XDH – Xanthine dehydrogenase in Canis lupus [J9JHQ2]

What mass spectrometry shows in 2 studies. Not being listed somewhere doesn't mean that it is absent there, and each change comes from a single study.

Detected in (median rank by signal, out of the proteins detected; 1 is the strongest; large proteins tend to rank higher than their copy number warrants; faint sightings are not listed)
endothelial colony-forming cells	#3500 of 7200 (1 study)

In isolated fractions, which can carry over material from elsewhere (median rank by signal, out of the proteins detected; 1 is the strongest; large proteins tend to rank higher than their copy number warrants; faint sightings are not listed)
jejunum, mucus	#190 of 3500 (1 study)
duodenum, mucus	#210 of 3300 (1 study)
ileum, mucus	#410 of 3100 (1 study)
distal colon, mucus	#660 of 3600 (1 study)
proximal colon, mucus	#620 of 3200 (1 study)
cecum, mucus	#610 of 2700 (1 study)

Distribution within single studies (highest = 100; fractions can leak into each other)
jejunum mucus 100, duodenum mucus 98, ileum mucus 39, cecum mucus 21, down to stomach mucus 5

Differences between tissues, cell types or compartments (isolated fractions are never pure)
proximal colon vs jejunum [gastrointestinal mucus from dogs]: 5x lower (n=2)